== Plasmodium falciparum PF3D7_0903500 (Nucleoporin NUP138, putative) ==

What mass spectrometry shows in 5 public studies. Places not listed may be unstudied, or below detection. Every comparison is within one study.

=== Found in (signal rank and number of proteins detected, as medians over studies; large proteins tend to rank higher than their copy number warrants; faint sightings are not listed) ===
cultured cells  rank 1100 of 3800 (2 studies, 830 to 1400)
gametocytes  rank 1300 of 4300 (1 study)
cultured cells (Plasmodium falciparum with Homo sapiens)  rank 1200 of 2500 (1 study)
asexual blood stage (Plasmodium falciparum with Homo sapiens)  rank 2400 of 5900 (1 study)

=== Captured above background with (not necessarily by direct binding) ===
streptavidin pull-downs from Plasmodium falciparum 3D7 blood-stage parasites expressing 2xFKBP-PfVAP and FRB-miniTurbo | rapalog-induced miniTurbo recruitment to PfVAP vs no rapalog | 5.2× (n=3)